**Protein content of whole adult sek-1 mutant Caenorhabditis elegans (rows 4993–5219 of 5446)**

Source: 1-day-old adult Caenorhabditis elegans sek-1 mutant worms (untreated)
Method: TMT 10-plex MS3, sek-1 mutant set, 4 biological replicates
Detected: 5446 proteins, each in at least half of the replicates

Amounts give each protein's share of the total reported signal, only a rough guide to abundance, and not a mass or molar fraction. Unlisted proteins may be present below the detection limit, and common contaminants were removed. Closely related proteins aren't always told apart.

{"rank": 4993, "gene": "CELE_F56C9.11", "protein": "Long Arms of the Bivalent protein", "amount (ppm)": 13}
{"rank": 4994, "gene": "ttr-7", "protein": "TransThyretin-Related family domain", "amount (ppm)": 13}
{"rank": 4995, "gene": "dpy-27", "protein": "Chromosome condensation protein dpy-27", "amount (ppm)": 13}
{"rank": 4996, "gene": "CELE_Y71H2B.4", "protein": "Lipoprotein", "amount (ppm)": 13}
{"rank": 4997, "gene": "cdk-5", "protein": "Cyclin-dependent-like kinase 5", "amount (ppm)": 13}
{"rank": 4998, "gene": "bath-42", "protein": "BTB and MATH domain-containing protein 42", "amount (ppm)": 13}
{"rank": 4999, "gene": "Y105C5B.9", "protein": "Phytanoyl-CoA dioxygenase domain-containing protein 1 homolog", "amount (ppm)": 13}
{"rank": 5000, "gene": "CELE_Y92H12A.2", "protein": "E3 ubiquitin-protein ligase", "amount (ppm)": 13}
{"rank": 5001, "gene": "rom-1", "protein": "Rhomboid-related protein 1", "amount (ppm)": 13}
{"rank": 5002, "gene": "ark-1", "protein": "Ack-related non-receptor tyrosine kinase", "amount (ppm)": 13}
{"rank": 5003, "gene": "C15C7.4", "protein": "Activin_recp domain-containing protein", "amount (ppm)": 13}
{"rank": 5004, "gene": "CELE_Y46G5A.14", "protein": "Uncharacterized protein", "amount (ppm)": 13}
{"rank": 5005, "gene": "fem-1", "protein": "Sex-determining protein fem-1", "amount (ppm)": 13}
{"rank": 5006, "gene": "CELE_F52H2.7", "protein": "C2 domain-containing protein", "amount (ppm)": 13}
{"rank": 5007, "gene": "rcq-5", "protein": "ReCQ DNA helicase family", "amount (ppm)": 13}
{"rank": 5008, "gene": "pir-2", "protein": "Probable tyrosine-protein phosphatase pir-2", "amount (ppm)": 13}
{"rank": 5009, "gene": "CELE_D2005.4", "protein": "TPR_REGION domain-containing protein", "amount (ppm)": 13}
{"rank": 5010, "gene": "pgal-1", "protein": "Probable peptidyl-alpha-hydroxyglycine alpha-amidating lyase pgal-1", "amount (ppm)": 13}
{"rank": 5011, "gene": "die-1", "protein": "Dorsal Intercalation and Elongation defect", "amount (ppm)": 13}
{"rank": 5012, "gene": "CELE_F27C8.5", "protein": "BTB domain-containing protein", "amount (ppm)": 13}
{"rank": 5013, "gene": "magu-2", "protein": "MAGUK family", "amount (ppm)": 13}
{"rank": 5014, "gene": "C31H1.8", "protein": "OOcyte Partner of Spe-11 (Oops-1)", "amount (ppm)": 13}
{"rank": 5015, "gene": "F19C6.2", "protein": "Uncharacterized protein F19C6.2", "amount (ppm)": 13}
{"rank": 5016, "gene": "CELE_Y67H2A.2", "protein": "Kelch domain-containing protein 10", "amount (ppm)": 13}
{"rank": 5017, "gene": "txbp-3", "protein": "Tax1-binding protein 3 homolog", "amount (ppm)": 13}
{"rank": 5018, "gene": "CELE_F53F4.13", "protein": "Minor capsid protein", "amount (ppm)": 13}
{"rank": 5019, "gene": "spg-20", "protein": "SPG (Spastic paraplegia)", "amount (ppm)": 13}
{"rank": 5020, "gene": "CELE_Y39H10B.2", "protein": "Viral A-type inclusion protein", "amount (ppm)": 13}
{"rank": 5021, "gene": "CELE_Y62F5A.12", "protein": "Reverse transcriptase domain-containing protein", "amount (ppm)": 13}
{"rank": 5022, "gene": "CELE_T26A5.6", "protein": "UDENN domain-containing protein", "amount (ppm)": 13}
{"rank": 5023, "gene": "prx-1", "protein": "PeRoXisome assembly factor", "amount (ppm)": 13}
{"rank": 5024, "gene": "fbxa-4", "protein": "F-box A protein", "amount (ppm)": 13}
{"rank": 5025, "gene": "twk-26", "protein": "TWiK family of potassium channels", "amount (ppm)": 13}
{"rank": 5026, "gene": "rsf-1", "protein": "Ras association domain-containing protein 1 homolog", "amount (ppm)": 13}
{"rank": 5027, "gene": "nmat-2", "protein": "Nicotinamide/nicotinic acid mononucleotide adenylyltransferase 2", "amount (ppm)": 13}
{"rank": 5028, "gene": "atf-7", "protein": "Transcription factor atf-7", "amount (ppm)": 13}
{"rank": 5029, "gene": "micu-1", "protein": "Calcium uptake protein 1 homolog, mitochondrial", "amount (ppm)": 13}
{"rank": 5030, "gene": "CELE_Y48G10A.2", "protein": "E3 ubiquitin-protein ligase UBR7", "amount (ppm)": 13}
{"rank": 5031, "gene": "cel-1", "protein": "mRNA-capping enzyme", "amount (ppm)": 13}
{"rank": 5032, "gene": "CELE_Y25C1A.7", "protein": "Yip1 domain-containing protein", "amount (ppm)": 12}
{"rank": 5033, "gene": "spd-2", "protein": "Spindle-defective protein 2", "amount (ppm)": 12}
{"rank": 5034, "gene": "C01B10.6", "protein": "EGF-like domain-containing protein", "amount (ppm)": 12}
{"rank": 5035, "gene": "lep-2", "protein": "E3 ubiquitin-protein ligase makorin", "amount (ppm)": 12}
{"rank": 5036, "gene": "dhhc-8", "protein": "Palmitoyltransferase", "amount (ppm)": 12}
{"rank": 5037, "gene": "CELE_Y39F10B.1", "protein": "FIP-RBD domain-containing protein", "amount (ppm)": 12}
{"rank": 5038, "gene": "cyk-7", "protein": "Cytokinesis defective protein 7", "amount (ppm)": 12}
{"rank": 5039, "gene": "tag-261", "protein": "Sjogren's Syndrome Nuclear Autoantigen", "amount (ppm)": 12}
{"rank": 5040, "gene": "dic-1", "protein": "DICE1 (Deleted In Cancer) homolog", "amount (ppm)": 12}
{"rank": 5041, "gene": "CELE_F13G3.6", "protein": "Glycosyltransferase 2-like domain-containing protein", "amount (ppm)": 12}
{"rank": 5042, "gene": "clec-91", "protein": "C-type lectin domain-containing protein 91", "amount (ppm)": 12}
{"rank": 5043, "gene": "unc-69", "protein": "Short coiled-coil protein homolog", "amount (ppm)": 12}
{"rank": 5044, "gene": "pde-6", "protein": "Probable 3',5'-cyclic phosphodiesterase pde-6", "amount (ppm)": 12}
{"rank": 5045, "gene": "pis-1", "protein": "PIS (Pax-2, IA-1/6, Smad-2 interacting protein) homolog", "amount (ppm)": 12}
{"rank": 5046, "gene": "B0464.9", "protein": "Probable protein phosphatase methylesterase 1", "amount (ppm)": 12}
{"rank": 5047, "gene": "F09E5.8", "protein": "Pyridoxal phosphate homeostasis protein", "amount (ppm)": 12}
{"rank": 5048, "gene": "CELE_T20G5.14", "protein": "ATP synthase subunit e, mitochondrial", "amount (ppm)": 12}
{"rank": 5049, "gene": "C03A3.2", "protein": "Transmembrane protein 104 homolog", "amount (ppm)": 12}
{"rank": 5050, "gene": "F44E2.3", "protein": "Uncharacterized protein F44E2.3", "amount (ppm)": 12}
{"rank": 5051, "gene": "clec-52", "protein": "C-type LECtin", "amount (ppm)": 12}
{"rank": 5052, "gene": "sos-1", "protein": "Son of sevenless homolog", "amount (ppm)": 12}
{"rank": 5053, "gene": "rom-4", "protein": "RhOMboid (Drosophila) related", "amount (ppm)": 12}
{"rank": 5054, "gene": "CELE_W01B6.2", "protein": "non-specific serine/threonine protein kinase", "amount (ppm)": 12}
{"rank": 5055, "gene": "eol-1", "protein": "Enhanced Olfactory Learning", "amount (ppm)": 12}
{"rank": 5056, "gene": "gly-11", "protein": "Putative polypeptide N-acetylgalactosaminyltransferase 11", "amount (ppm)": 12}
{"rank": 5057, "gene": "CELE_F14F9.4", "protein": "IBR domain-containing protein", "amount (ppm)": 12}
{"rank": 5058, "gene": "C06A6.2", "protein": "MADF domain-containing protein", "amount (ppm)": 12}
{"rank": 5059, "gene": "fln-2", "protein": "FiLamiN (Actin binding protein) homolog", "amount (ppm)": 12}
{"rank": 5060, "gene": "C37A2.8", "protein": "Coiled-coil domain-containing protein 174", "amount (ppm)": 12}
{"rank": 5061, "gene": "Y48A6B.3", "protein": "Putative H/ACA ribonucleoprotein complex subunit 2-like protein", "amount (ppm)": 12}
{"rank": 5062, "gene": "meg-4", "protein": "J domain-containing protein", "amount (ppm)": 12}
{"rank": 5063, "gene": "CELE_T25G12.6", "protein": "VWFA domain-containing protein", "amount (ppm)": 12}
{"rank": 5064, "gene": "zfp-1", "protein": "Zinc finger protein zfp-1", "amount (ppm)": 12}
{"rank": 5065, "gene": "ZK353.9", "protein": "PITH domain-containing protein ZK353.9", "amount (ppm)": 12}
{"rank": 5066, "gene": "pes-4", "protein": "Patterned Expression Site", "amount (ppm)": 12}
{"rank": 5067, "gene": "CELE_Y51H7C.5", "protein": "Fe2OG dioxygenase domain-containing protein", "amount (ppm)": 12}
{"rank": 5068, "gene": "let-526", "protein": "ARID domain-containing protein", "amount (ppm)": 12}
{"rank": 5069, "gene": "C14B1.2", "protein": "Conserved plasma membrane protein", "amount (ppm)": 12}
{"rank": 5070, "gene": "CELE_LLC1.2", "protein": "DUF19 domain-containing protein", "amount (ppm)": 12}
{"rank": 5071, "gene": "B0280.13", "protein": "WH1 domain-containing protein", "amount (ppm)": 12}
{"rank": 5072, "gene": "syd-9", "protein": "Zinc finger protein syd-9", "amount (ppm)": 12}
{"rank": 5073, "gene": "cdc-6", "protein": "Cell Division Cycle related", "amount (ppm)": 12}
{"rank": 5074, "gene": "sod-4", "protein": "Superoxide dismutase", "amount (ppm)": 12}
{"rank": 5075, "gene": "dhs-2", "protein": "DeHydrogenases, Short chain", "amount (ppm)": 12}
{"rank": 5076, "gene": "CELE_F23H11.4", "protein": "Rho-GAP domain-containing protein", "amount (ppm)": 11}
{"rank": 5077, "gene": "rgl-1", "protein": "Ral guanine nucleotide dissociation stimulator-like 1", "amount (ppm)": 11}
{"rank": 5078, "gene": "btbd-10", "protein": "BTB/POZ Domain-containing protein homolog", "amount (ppm)": 11}
{"rank": 5079, "gene": "CELE_M106.7", "protein": "DNA-directed RNA polymerase III subunit RPC9", "amount (ppm)": 11}
{"rank": 5080, "gene": "CELE_R04D3.2", "protein": "Uncharacterized protein", "amount (ppm)": 11}
{"rank": 5081, "gene": "C27A7.3", "protein": "Ectonucleotide pyrophosphatase/phosphodiesterase C27A7.3", "amount (ppm)": 11}
{"rank": 5082, "gene": "CELE_K06A5.1", "protein": "Chromo domain-containing protein", "amount (ppm)": 11}
{"rank": 5083, "gene": "CELE_F25E5.8", "protein": "S39A8 protein", "amount (ppm)": 11}
{"rank": 5084, "gene": "fbxa-65", "protein": "F-box A protein", "amount (ppm)": 11}
{"rank": 5085, "gene": "impk-1", "protein": "Kinase", "amount (ppm)": 11}
{"rank": 5086, "gene": "pkc-3", "protein": "Protein kinase C-like 3", "amount (ppm)": 11}
{"rank": 5087, "gene": "CELE_Y53C10A.6", "protein": "Uncharacterized protein", "amount (ppm)": 11}
{"rank": 5088, "gene": "CELE_F32B5.6", "protein": "MIF4G domain-containing protein", "amount (ppm)": 11}
{"rank": 5089, "gene": "CELE_Y51H1A.3", "protein": "NADH dehydrogenase [ubiquinone] 1 beta subcomplex subunit 8, mitochondrial", "amount (ppm)": 11}
{"rank": 5090, "gene": "CELE_D1014.4", "protein": "t-SNARE coiled-coil homology domain-containing protein", "amount (ppm)": 11}
{"rank": 5091, "gene": "tbck-1", "protein": "TBC Kinase homolog", "amount (ppm)": 11}
{"rank": 5092, "gene": "cyp-35a2", "protein": "CYtochrome P450 family", "amount (ppm)": 11}
{"rank": 5093, "gene": "suds-3", "protein": "DUF2040 domain-containing protein", "amount (ppm)": 11}
{"rank": 5094, "gene": "CELE_Y55B1AR.2", "protein": "Flocculation protein FLO11", "amount (ppm)": 11}
{"rank": 5095, "gene": "glo-4", "protein": "X-linked retinitis pigmentosa GTPase regulator homolog", "amount (ppm)": 11}
{"rank": 5096, "gene": "hpr-17", "protein": "Homolog of S. Pombe Rad", "amount (ppm)": 11}
{"rank": 5097, "gene": "inx-9", "protein": "Innexin", "amount (ppm)": 11}
{"rank": 5098, "gene": "CELE_R05F9.11", "protein": "snRNA-activating protein complex subunit 1", "amount (ppm)": 11}
{"rank": 5099, "gene": "sup-36", "protein": "SUPpressor", "amount (ppm)": 11}
{"rank": 5100, "gene": "rict-1", "protein": "RICTOR_N domain-containing protein", "amount (ppm)": 11}
{"rank": 5101, "gene": "moa-1", "protein": "Modifier Of Apl-1 activity", "amount (ppm)": 11}
{"rank": 5102, "gene": "CELE_T06F4.1", "protein": "Uncharacterized protein", "amount (ppm)": 11}
{"rank": 5103, "gene": "R05D3.12", "protein": "Putative DNA topoisomerase 2, mitochondrial", "amount (ppm)": 11}
{"rank": 5104, "gene": "comp-1", "protein": "Sperm COMPetition", "amount (ppm)": 11}
{"rank": 5105, "gene": "calu-2", "protein": "CALUmenin (Calcium-binding protein) homolog", "amount (ppm)": 11}
{"rank": 5106, "gene": "skr-10", "protein": "Skp1-related protein", "amount (ppm)": 11}
{"rank": 5107, "gene": "tfbm-1", "protein": "Dimethyladenosine transferase 1, mitochondrial", "amount (ppm)": 11}
{"rank": 5108, "gene": "CELE_K07A1.4", "protein": "TransThyretin-Related family domain", "amount (ppm)": 11}
{"rank": 5109, "gene": "ptr-4", "protein": "PaTched Related family", "amount (ppm)": 11}
{"rank": 5110, "gene": "cdh-7", "protein": "CaDHerin family", "amount (ppm)": 11}
{"rank": 5111, "gene": "aps-3", "protein": "AdaPtin, Small chain (Clathrin associated complex)", "amount (ppm)": 11}
{"rank": 5112, "gene": "gpa-7", "protein": "Guanine nucleotide-binding protein alpha-7 subunit", "amount (ppm)": 11}
{"rank": 5113, "gene": "CELE_ZK228.4", "protein": "N-acetyltransferase domain-containing protein", "amount (ppm)": 11}
{"rank": 5114, "gene": "ugt-31", "protein": "UDP-GlucuronosylTransferase", "amount (ppm)": 11}
{"rank": 5115, "gene": "pdpr-1", "protein": "Pyruvate Dehydrogenase Phosphatase Regulatory subunit", "amount (ppm)": 11}
{"rank": 5116, "gene": "grsp-2", "protein": "Glycine Rich Secreted Protein", "amount (ppm)": 11}
{"rank": 5117, "gene": "C07E3.3", "protein": "SH2 domain-containing protein", "amount (ppm)": 10}
{"rank": 5118, "gene": "CELE_Y45F3A.9", "protein": "rRNA methyltransferase 1, mitochondrial", "amount (ppm)": 10}
{"rank": 5119, "gene": "epc-1", "protein": "Enhancer of PolyComb-like", "amount (ppm)": 10}
{"rank": 5120, "gene": "CELE_K12D12.5", "protein": "RNase H domain-containing protein", "amount (ppm)": 10}
{"rank": 5121, "gene": "CELE_R08F11.4", "protein": "Methyltransferase domain-containing protein", "amount (ppm)": 10}
{"rank": 5122, "gene": "C18A3.7", "protein": "Der GTPase-activating protein YihI", "amount (ppm)": 10}
{"rank": 5123, "gene": "pssy-2", "protein": "PhosphatidylSerine SYnthase", "amount (ppm)": 10}
{"rank": 5124, "gene": "CELE_E04F6.15", "protein": "DeHydrogenases, Short chain", "amount (ppm)": 10}
{"rank": 5125, "gene": "cab-1", "protein": "Protein cab-1", "amount (ppm)": 10}
{"rank": 5126, "gene": "CELE_Y71G10AR.4", "protein": "P3 protein", "amount (ppm)": 10}
{"rank": 5127, "gene": "aman-3", "protein": "Alpha-mannosidase", "amount (ppm)": 10}
{"rank": 5128, "gene": "fbxa-157", "protein": "F-box A protein", "amount (ppm)": 10}
{"rank": 5129, "gene": "C05D11.8", "protein": "FHIP family protein C05D11.8", "amount (ppm)": 10}
{"rank": 5130, "gene": "lys-2", "protein": "Lysozyme-like protein 2", "amount (ppm)": 10}
{"rank": 5131, "gene": "mig-5", "protein": "Segment polarity protein dishevelled homolog mig-5", "amount (ppm)": 10}
{"rank": 5132, "gene": "F44E2.4", "protein": "Uncharacterized protein F44E2.4", "amount (ppm)": 10}
{"rank": 5133, "gene": "CELE_Y39B6A.42", "protein": "Uncharacterized protein", "amount (ppm)": 10}
{"rank": 5134, "gene": "nlg-1", "protein": "NeuroLiGin family", "amount (ppm)": 10}
{"rank": 5135, "gene": "C50F4.8", "protein": "CPG4 domain-containing protein", "amount (ppm)": 10}
{"rank": 5136, "gene": "tbce-1", "protein": "TuBulin folding Cofactor E homolog", "amount (ppm)": 10}
{"rank": 5137, "gene": "CELE_R10D12.13", "protein": "CCD97-like C-terminal domain-containing protein", "amount (ppm)": 9.9}
{"rank": 5138, "gene": "CELE_Y37D8A.21", "protein": "RRM domain-containing protein", "amount (ppm)": 9.9}
{"rank": 5139, "gene": "C24G6.8", "protein": "Probable peptidyl-tRNA hydrolase 2", "amount (ppm)": 9.9}
{"rank": 5140, "gene": "cka-2", "protein": "Choline kinase A2", "amount (ppm)": 9.9}
{"rank": 5141, "gene": "sam-4", "protein": "Anaphase-promoting complex subunit 13", "amount (ppm)": 9.9}
{"rank": 5142, "gene": "CELE_M01F1.9", "protein": "Arrestin_N domain-containing protein", "amount (ppm)": 9.9}
{"rank": 5143, "gene": "clec-218", "protein": "C-type LECtin", "amount (ppm)": 9.8}
{"rank": 5144, "gene": "C17E4.6", "protein": "Vacuolar protein sorting-associated protein 72 homolog", "amount (ppm)": 9.8}
{"rank": 5145, "gene": "CELE_T26A8.1", "protein": "Permeability-Determining Transcription Factor", "amount (ppm)": 9.8}
{"rank": 5146, "gene": "CELE_F55F8.7", "protein": "Protein-tyrosine-phosphatase", "amount (ppm)": 9.8}
{"rank": 5147, "gene": "dhhc-10", "protein": "Palmitoyltransferase", "amount (ppm)": 9.8}
{"rank": 5148, "gene": "C02B10.3", "protein": "EGF-like domain-containing protein C02B10.3", "amount (ppm)": 9.7}
{"rank": 5149, "gene": "nmat-1", "protein": "Nicotinamide-nucleotide adenylyltransferase", "amount (ppm)": 9.7}
{"rank": 5150, "gene": "C17H11.2", "protein": "CNDH2_C domain-containing protein", "amount (ppm)": 9.7}
{"rank": 5151, "gene": "C49G7.3", "protein": "ShKT domain-containing protein", "amount (ppm)": 9.7}
{"rank": 5152, "gene": "C41A3.2", "protein": "Coiled-coil domain-containing protein", "amount (ppm)": 9.7}
{"rank": 5153, "gene": "sms-1", "protein": "Phosphatidylcholine:ceramide cholinephosphotransferase 1", "amount (ppm)": 9.6}
{"rank": 5154, "gene": "sir-2.4", "protein": "NAD-dependent protein deacetylase sir-2.4", "amount (ppm)": 9.6}
{"rank": 5155, "gene": "CELE_D1086.8", "protein": "T20D4.11-like domain-containing protein", "amount (ppm)": 9.5}
{"rank": 5156, "gene": "cfp-1", "protein": "CXXC-type zinc finger protein 1", "amount (ppm)": 9.5}
{"rank": 5157, "gene": "cup-14", "protein": "RUN domain-containing protein", "amount (ppm)": 9.5}
{"rank": 5158, "gene": "R09E10.5", "protein": "Uncharacterized protein R09E10.5", "amount (ppm)": 9.4}
{"rank": 5159, "gene": "klo-2", "protein": "KLOtho (Mammalian aging-associated protein) homolog", "amount (ppm)": 9.4}
{"rank": 5160, "gene": "ztf-4", "protein": "Zinc finger putative Transcription Factor family", "amount (ppm)": 9.4}
{"rank": 5161, "gene": "CELE_T09B4.2", "protein": "Torsin-1B", "amount (ppm)": 9.3}
{"rank": 5162, "gene": "CELE_T19B10.5", "protein": "PDZ domain-containing protein", "amount (ppm)": 9.3}
{"rank": 5163, "gene": "CELE_F57F4.1", "protein": "HotDog ACOT-type domain-containing protein", "amount (ppm)": 9.3}
{"rank": 5164, "gene": "gras-1", "protein": "General receptor for phosphoinositides 1-associated scaffold protein 1 homolog", "amount (ppm)": 9.3}
{"rank": 5165, "gene": "CELE_K09E4.2", "protein": "dolichyl-P-Man:Man5GlcNAc2-PP-dolichol alpha-1,3-mannosyltransferase", "amount (ppm)": 9.3}
{"rank": 5166, "gene": "mlt-9", "protein": "MAM domain-containing protein", "amount (ppm)": 9.3}
{"rank": 5167, "gene": "C15B12.1", "protein": "Putative sarcosine oxidase", "amount (ppm)": 9.3}
{"rank": 5168, "gene": "dvc-1", "protein": "DNA-dependent metalloprotease dvc-1", "amount (ppm)": 9.3}
{"rank": 5169, "gene": "CELE_F42A10.7", "protein": "MD-2-related lipid-recognition domain-containing protein", "amount (ppm)": 9.3}
{"rank": 5170, "gene": "T01G9.2", "protein": "PHAF1 protein T01G9.2", "amount (ppm)": 9.3}
{"rank": 5171, "gene": "CELE_F29B9.8", "protein": "Serpentine Receptor, class T", "amount (ppm)": 9.3}
{"rank": 5172, "gene": "utx-1", "protein": "UTX (Ubiquitously transcribed TPR on X) homolog", "amount (ppm)": 9.2}
{"rank": 5173, "gene": "gap-2", "protein": "Ras GTPase-activating protein gap-2", "amount (ppm)": 9.2}
{"rank": 5174, "gene": "C05G5.3", "protein": "Matrix-remodeling-associated protein 7", "amount (ppm)": 9.2}
{"rank": 5175, "gene": "C34D10.2", "protein": "C3H1-type domain-containing protein", "amount (ppm)": 9.2}
{"rank": 5176, "gene": "nas-9", "protein": "Zinc metalloproteinase nas-9", "amount (ppm)": 9.2}
{"rank": 5177, "gene": "C56C10.9", "protein": "45 kDa calcium-binding protein", "amount (ppm)": 9.1}
{"rank": 5178, "gene": "CELE_F13G3.7", "protein": "SLC (SoLute Carrier) homolog", "amount (ppm)": 9.1}
{"rank": 5179, "gene": "arf-6", "protein": "ADP-Ribosylation Factor related", "amount (ppm)": 9.1}
{"rank": 5180, "gene": "CELE_Y41E3.8", "protein": "Glycine Rich Secreted Protein", "amount (ppm)": 9.1}
{"rank": 5181, "gene": "CELE_F56D2.2", "protein": "RBR-type E3 ubiquitin transferase", "amount (ppm)": 9}
{"rank": 5182, "gene": "lin-61", "protein": "Protein lin-61", "amount (ppm)": 9}
{"rank": 5183, "gene": "fbxc-52", "protein": "F-box C protein", "amount (ppm)": 9}
{"rank": 5184, "gene": "CELE_T22B3.3", "protein": "Major sperm protein", "amount (ppm)": 8.9}
{"rank": 5185, "gene": "cbs-2", "protein": "Putative cystathionine beta-synthase cbs-2", "amount (ppm)": 8.9}
{"rank": 5186, "gene": "lin-26", "protein": "Transcription factor lin-26", "amount (ppm)": 8.8}
{"rank": 5187, "gene": "CELE_F57C12.2", "protein": "RING-type domain-containing protein", "amount (ppm)": 8.8}
{"rank": 5188, "gene": "C50D2.7", "protein": "Probable ADP-dependent glucokinase", "amount (ppm)": 8.8}
{"rank": 5189, "gene": "ptr-21", "protein": "PaTched Related family", "amount (ppm)": 8.7}
{"rank": 5190, "gene": "vnut-1", "protein": "Vesicular NUcleotide Transporte", "amount (ppm)": 8.6}
{"rank": 5191, "gene": "clec-266", "protein": "C-type LECtin", "amount (ppm)": 8.6}
{"rank": 5192, "gene": "clec-85", "protein": "C-type LECtin", "amount (ppm)": 8.6}
{"rank": 5193, "gene": "cit-1.1", "protein": "Cyclin-T1.1", "amount (ppm)": 8.6}
{"rank": 5194, "gene": "mex-3", "protein": "Muscle EXcess", "amount (ppm)": 8.6}
{"rank": 5195, "gene": "fld-1", "protein": "TLC domain-containing protein fld-1", "amount (ppm)": 8.6}
{"rank": 5196, "gene": "pde-1", "protein": "Probable 3',5'-cyclic phosphodiesterase pde-1", "amount (ppm)": 8.5}
{"rank": 5197, "gene": "mct-5", "protein": "MonoCarboxylate Transporter family", "amount (ppm)": 8.5}
{"rank": 5198, "gene": "uda-1", "protein": "Nucleoside-diphosphatase uda-1", "amount (ppm)": 8.5}
{"rank": 5199, "gene": "vps-41", "protein": "Vacuolar protein sorting-associated protein 41 homolog", "amount (ppm)": 8.5}
{"rank": 5200, "gene": "CELE_W08G11.3", "protein": "Trichohyalin", "amount (ppm)": 8.5}
{"rank": 5201, "gene": "trcs-2", "protein": "TRansport of membrane to Cell Surface", "amount (ppm)": 8.5}
{"rank": 5202, "gene": "CELE_M03C11.3", "protein": "PH domain-containing protein", "amount (ppm)": 8.4}
{"rank": 5203, "gene": "CELE_T05E7.3", "protein": "WASH complex subunit strumpellin", "amount (ppm)": 8.4}
{"rank": 5204, "gene": "CELE_JC8.7", "protein": "Zinc finger, CCHC-type", "amount (ppm)": 8.4}
{"rank": 5205, "gene": "Y39B6A.34", "protein": "COA8 family protein Y39B6A.34, mitochondrial", "amount (ppm)": 8.4}
{"rank": 5206, "gene": "CELE_K08C7.6", "protein": "GLPGLI family protein", "amount (ppm)": 8.3}
{"rank": 5207, "gene": "CELE_R31.2", "protein": "ANK_REP_REGION domain-containing protein", "amount (ppm)": 8.3}
{"rank": 5208, "gene": "CELE_ZC581.9", "protein": "Protein kinase domain-containing protein", "amount (ppm)": 8.3}
{"rank": 5209, "gene": "skpt-1", "protein": "SKP2 (S phase Kinase associated Protein Two) homolog", "amount (ppm)": 8.3}
{"rank": 5210, "gene": "ceh-92", "protein": "C. Elegans Homeobox", "amount (ppm)": 8.3}
{"rank": 5211, "gene": "nhr-80", "protein": "Nuclear hormone receptor family member nhr-80", "amount (ppm)": 8.3}
{"rank": 5212, "gene": "C27A12.9", "protein": "GPI ethanolamine phosphate transferase 3", "amount (ppm)": 8.2}
{"rank": 5213, "gene": "ubc-19", "protein": "UBiquitin Conjugating enzyme", "amount (ppm)": 8.1}
{"rank": 5214, "gene": "inx-22", "protein": "Innexin", "amount (ppm)": 8}
{"rank": 5215, "gene": "sst-20", "protein": "Sperm Specific Transcript", "amount (ppm)": 8}
{"rank": 5216, "gene": "CELE_K07H8.2", "protein": "SLC41A/MgtE integral membrane domain-containing protein", "amount (ppm)": 8}
{"rank": 5217, "gene": "CELE_Y46G5A.18", "protein": "R3H-associated N-terminal domain-containing protein", "amount (ppm)": 7.9}
{"rank": 5218, "gene": "hsp-16.2", "protein": "Heat shock protein hsp-16.2", "amount (ppm)": 7.9}
{"rank": 5219, "gene": "ubc-26", "protein": "UBiquitin Conjugating enzyme", "amount (ppm)": 7.9}